Title: CDC48D (Cell division control protein 48 homolog D) in Arabidopsis thaliana [Q9SCN8]

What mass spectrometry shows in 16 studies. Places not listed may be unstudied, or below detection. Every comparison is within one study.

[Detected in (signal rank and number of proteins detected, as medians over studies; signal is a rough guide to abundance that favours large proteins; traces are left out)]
- seed [no. 1000 of 7800 (1 study)]
- dry seed [no. 1100 of 2800 (1 study)]
- cell suspension culture [no. 1700 of 4800 (1 study)]
- seedling [no. 2200 of 5400 (6 studies, 400 to 4400)]
- mature pollen [no. 2100 of 3700 (1 study)]
- cultured cells [no. 2500 of 5100 (2 studies, 970 to 4100)]
- leaf [no. 2500 of 3700 (1 study)]

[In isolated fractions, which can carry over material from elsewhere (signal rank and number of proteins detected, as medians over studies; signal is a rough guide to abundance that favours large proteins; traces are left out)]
- seed, polysomes [no. 1000 of 5300 (1 study)]
- seed, monosomes [no. 1200 of 6300 (1 study)]
- cell suspension culture, soluble fraction [no. 1500 of 6000 (1 study)]

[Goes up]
- nitrogen starvation vs control with nitrogen, in Arabidopsis thaliana Col-0 plants: 3.2x (n=4)
- nitrogen starvation vs control with nitrogen, in atg5 knockout, in Arabidopsis thaliana plants: 4.4x (n=4)
- nitrogen starvation vs control with nitrogen, in atg7 knockout, in Arabidopsis thaliana plants: 3.1x (n=4)
- nitrogen starvation vs control with nitrogen, in atg8 nine-gene mutant, in Arabidopsis thaliana plants: 3.6x (n=4)

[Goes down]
- imbibed (48 h) vs after-ripened seeds, monosomal fraction, in seeds of Arabidopsis thaliana accession Cvi-0: 2x (n=3)
- 96 h white light vs 0 h (etiolated), in whole seedlings of Arabidopsis thaliana Col-0 grown 3 days in the dark: 1.6x (n=3)